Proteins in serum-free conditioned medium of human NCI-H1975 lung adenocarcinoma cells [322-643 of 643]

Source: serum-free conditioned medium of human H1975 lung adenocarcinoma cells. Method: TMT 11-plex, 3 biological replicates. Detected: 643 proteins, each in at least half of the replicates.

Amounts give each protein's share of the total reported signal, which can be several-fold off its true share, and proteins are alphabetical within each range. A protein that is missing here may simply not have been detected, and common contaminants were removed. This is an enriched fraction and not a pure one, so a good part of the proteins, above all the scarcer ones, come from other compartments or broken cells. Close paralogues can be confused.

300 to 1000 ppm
gene,usual location
ACTR2,cytoplasm and cytoskeleton
ADAM17,cell membrane
AK2,mitochondrion
AMIGO2,cell membrane and nucleus
APEH,cytoplasm
ARHGAP1,cytoplasm
B3GAT3,Golgi
B4GAT1,Golgi
C1R,secreted and cell surface
CANT1,endoplasmic reticulum and Golgi
CBX3,nucleus
CCT3,cytoplasm
CCT7,cytoplasm
CD151,cell membrane
CD55,cell membrane and secreted
CDH13,cell membrane and cytoplasm
CGB3,secreted
CNDP2,cytoplasm
COMP,secreted and extracellular space
COPA,cytoplasm and Golgi
CTBS,lysosome
CYCS,mitochondrion
DNASE2,lysosome
DPP3,cytoplasm and cytosol
EML2,cytoplasm and cytoskeleton
ERAP1,endoplasmic reticulum
ETF1,cytoplasm
FAT2,cell membrane and cell junction
FKBP1A,cytoplasm and cytosol
FKBP3,nucleus
FSTL3,secreted and nucleus
GBA1,lysosome
GDI1,cytoplasm and Golgi
GPC4,cell membrane and secreted
GPX3,secreted
HARS1,cytoplasm
HSPA9,mitochondrion and nucleus
HSPH1,cytoplasm
IGF2,secreted
IGFBP4,secreted
IGLL5,secreted
ILF2,nucleus and nucleolus
MAP4,cytoplasm and cytoskeleton
MAT2A,
MMP1,secreted and extracellular space
MMP13,secreted and extracellular space
MYL12B,
NBL1,secreted
NECTIN2,cell membrane
NEO1,cell membrane
PFDN1,
PFDN6,
PITPNB,Golgi and endoplasmic reticulum
PLTP,secreted and nucleus
PLXNB2,cell membrane
PPIF,mitochondrion
PSMA3,cytoplasm and nucleus
PSMB5,cytoplasm and nucleus
PSME1,
PYGB,
RAB1A,Golgi and endoplasmic reticulum
RAD23B,nucleus and cytoplasm
RNPEP,secreted
RPL10A,cytoplasm
SERPINH1,endoplasmic reticulum
SFPQ,nucleus and cytoplasm
SIRPA,membrane
SKP1,
SMS,
SRSF1,cytoplasm and nucleus
SUMF2,endoplasmic reticulum
TBCA,cytoplasm and cytoskeleton
TCOF1,nucleus and nucleolus
TES,cytoplasm and cell junction
TMSB10,cytoplasm and cytoskeleton
U2AF2,nucleus
UBE2N,nucleus and cytoplasm
XPO1,cytoplasm and nucleus
YWHAH,

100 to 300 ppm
gene,usual location
AARS1,cytoplasm and nucleus
ABHD14B,cytoplasm and nucleus
ACO1,cytoplasm and cytosol
ACTA1,cytoplasm and cytoskeleton
ACTR1A,cytoplasm and cytoskeleton
AKR1A1,cytoplasm and cytosol
ANG,secreted and nucleus
AP2A1,cell membrane and membrane
API5,nucleus and cytoplasm
AREG,membrane
ARHGDIA,cytoplasm
ARPC1A,cytoplasm and cytoskeleton
ARPC3,cytoplasm and cytoskeleton
ASS1,cytoplasm and cytosol
ATOX1,
AXL,cell membrane
B3GNT7,Golgi
BANF1,nucleus and chromosome
BLVRB,cytoplasm
BOLA2,cytoplasm and nucleus
BPNT1,
BTD,secreted and extracellular space
CAST,
CCT2,cytoplasm
CCT4,cytoplasm and melanosome
CCT6A,cytoplasm
CD81,cell membrane and basolateral cell membrane
CDC37,cytoplasm
CLTB,cytoplasmic vesicle membrane and membrane
CNBP,nucleus and cytoplasm
COCH,secreted and extracellular space
COPB2,cytoplasm and cytosol
COPS2,cytoplasm and nucleus
CORO1B,cytoplasm and cytoskeleton
CPB2,secreted
CRIM1,secreted and cell membrane
CRYZ,cytoplasm
CSE1L,cytoplasm and nucleus
CTNNB1,cytoplasm and nucleus
CX3CL1,cell membrane and secreted
CYRIB,membrane and mitochondrion
DBI,endoplasmic reticulum and Golgi
DBNL,cytoplasm and cytoskeleton
DDR1,cell membrane and secreted
DDX39B,nucleus and cytoplasm
DNAJC8,nucleus
DPYSL2,cytoplasm and cytosol
DYNLL2,cytoplasm and cytoskeleton
ECM1,secreted and extracellular space
EEF1D,nucleus
EFNB1,cell membrane and membrane raft
EIF1AX,cytoplasm
EIF2A,
EIF2S3,cytoplasm and cytosol
EIF3I,cytoplasm
EIF3M,cytoplasm
ELAVL1,cytoplasm and nucleus
ELOB,nucleus
EML4,cytoplasm and cytoskeleton
FBLN5,secreted and extracellular space
FLRT2,cell membrane and endoplasmic reticulum
FUBP1,nucleus
G3BP2,cytoplasm and stress granule
GALM,cytoplasm
GALNS,lysosome
GALNT3,Golgi
GCLC,
GLA,lysosome
GLB1,lysosome and cytoplasm
GNPDA1,cytoplasm
GNPTG,secreted and Golgi
GNS,lysosome
GSPT1,
GSR,mitochondrion and cytoplasm
GYG1,cytoplasm and nucleus
H2BC18,nucleus and chromosome
HNRNPU,nucleus and chromosome
HS3ST1,Golgi
HSPD1,mitochondrion
IL1RAP,cell membrane and secreted
IL6ST,cell membrane and secreted
ITGA6,cell membrane
ITGB4,cell membrane and cell junction
JAG1,membrane and cell membrane
JPT1,nucleus and cytoplasm
JUP,cell junction and adherens junction
KARS1,cytoplasm and cytosol
KIAA0319L,cytoplasmic granule membrane and Golgi
KTN1,endoplasmic reticulum
LAMA4,secreted and extracellular space
LAMB2,secreted and extracellular space
LIMA1,cytoplasm and cell junction
LTBP3,secreted and extracellular space
MACROH2A1,nucleus and chromosome
MAMDC2,secreted and extracellular space
MAN1A1,Golgi
MAPK1,cytoplasm and cytoskeleton
MAPRE1,cytoplasm and cytoskeleton
MELTF,cell membrane
MIF,secreted and cytoplasm
MT1X,
MTPN,cytoplasm and nucleus
MYDGF,secreted and endoplasmic reticulum
NACA,cytoplasm and nucleus
NAXE,mitochondrion and secreted
NEU1,lysosome and cell membrane
NOLC1,nucleus and nucleolus
NOMO2,endoplasmic reticulum
NPNT,secreted and extracellular space
NSFL1C,nucleus and Golgi
NUDT21,nucleus and cytoplasm
OLFM1,secreted and synapse
OLFML3,secreted
PACSIN2,cytoplasm and cytoskeleton
PAFAH1B1,cytoplasm and cytoskeleton
PAFAH1B2,cytoplasm
PCBP2,nucleus and cytoplasm
PCDH7,cell membrane
PDCD5,
PDXK,cytoplasm and cytosol
PEPD,
PFDN2,nucleus and cytoplasm
PFKP,cytoplasm
PFN2,cytoplasm and cytoskeleton
PGRMC1,microsome membrane and smooth endoplasmic reticulum membrane
PLPBP,
PPP1CA,cytoplasm and nucleus
PPP1R14B,cytoplasm
PPT1,lysosome and secreted
PRCP,lysosome
PRMT1,nucleus and nucleoplasm
PRNP,cell membrane and Golgi
PRPF19,nucleus and nucleoplasm
PSMA1,cytoplasm and nucleus
PSMA2,cytoplasm and nucleus
PSMA4,cytoplasm and nucleus
PSMA5,cytoplasm and nucleus
PSMA7,cytoplasm and nucleus
PSMB1,cytoplasm and nucleus
PSMB3,cytoplasm and nucleus
PSMB8,cytoplasm and nucleus
PSMD12,
PTGFRN,endoplasmic reticulum and Golgi
PTGR1,cytoplasm
PTPRZ1,cell membrane and secreted
RAB7A,cytoplasmic vesicle and phagosome membrane
RAC1,cell membrane and melanosome
RANBP1,
RCC2,nucleus and nucleolus
RDX,cell membrane and cytoplasm
REXO2,mitochondrion and cytoplasm
RNASE4,secreted
RPE,
RPL22,cytoplasm
RPL30,cytoplasm
RPS21,cytoplasm and cytosol
RPS28,cytoplasm and cytosol
RTRAF,nucleus and cytoplasm
S100A16,nucleus and nucleolus
SAFB,nucleus
SCUBE3,secreted and cell surface
SEPTIN7,cytoplasm and chromosome
SERBP1,cytoplasm and nucleus
SERPINB6,cytoplasm
SERPINF1,secreted and melanosome
SFRP1,secreted
SGCE,cell membrane and sarcolemma
SND1,cytoplasm and nucleus
SNRPD2,cytoplasm and cytosol
SSRP1,nucleus and nucleolus
STC1,secreted
STRAP,cytoplasm and nucleus
SUPT16H,nucleus and chromosome
TFG,endoplasmic reticulum
TLN1,cell projection and ruffle membrane
TMEM132A,Golgi and endoplasmic reticulum
TMOD3,cytoplasm and cytoskeleton
TMPO,nucleus and chromosome
TNPO1,cytoplasm and nucleus
TOR1B,endoplasmic reticulum and nucleus
TPD52,
TPD52L2,
TPM3,cytoplasm and cytoskeleton
TRIM28,nucleus
UBE2D3,cell membrane and endosome membrane
UBE2I,nucleus and cytoplasm
UBE2K,cytoplasm
UFC1,
USP5,cytoplasm and stress granule
VAPB,endoplasmic reticulum
VPS35,cytoplasm and membrane
VWA1,secreted and extracellular space
WARS1,cytoplasm
XRCC6,nucleus and chromosome
YBX1,cytoplasm and nucleus

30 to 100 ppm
gene,usual location
ACAT2,cytoplasm and cytosol
ACP1,cytoplasm
ADSS2,cytoplasm and mitochondrion
ALDH7A1,cytoplasm and cytosol
AP1G1,Golgi and cytoplasmic vesicle
ARPC1B,cytoplasm and cytoskeleton
ASNS,
BASP1,cell membrane and cell projection
BCAP31,endoplasmic reticulum
BCLAF1,cytoplasm and nucleus
CAPZB,cytoplasm and cytoskeleton
CD14,cell membrane and secreted
CDC42,cell membrane and cytoplasm
CHID1,secreted and lysosome
CHRDL1,secreted
DKK3,secreted
EIF3D,cytoplasm
EIF4G1,cytoplasm and nucleus
ENSA,cytoplasm
EPHB2,cell membrane and cell projection
EPHB4,cell membrane
GLRX3,cytoplasm and cytosol
JPT2,cytoplasm and nucleus
MAGOH,nucleus and cytoplasm
MARCKS,cell membrane and cytoplasm
MAT2B,
MIX23,
NEDD8,nucleus
NRCAM,cell membrane and cell projection
OLFML2A,secreted
PTPRS,cell membrane and cell projection
RBM8A,nucleus and cytoplasm
RPS18,cytoplasm
SH3BGRL,cytoplasm and cytosol
SNRPA,nucleus
SORL1,Golgi and endosome membrane
SORT1,Golgi and endosome membrane
SPINT2,cell membrane and cytoplasm
SPP1,secreted
SSB,nucleus
TBCB,cytoplasm and cytoskeleton
TKFC,
TPM1,cytoplasm and cytoskeleton
TUBA4A,cytoplasm and cytoskeleton
VPS26A,cytoplasm and endosome membrane
ZYX,cytoplasm and cytoskeleton

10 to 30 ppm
gene,usual location
LMNB2,nucleus
SEPTIN11,cytoplasm and cytoskeleton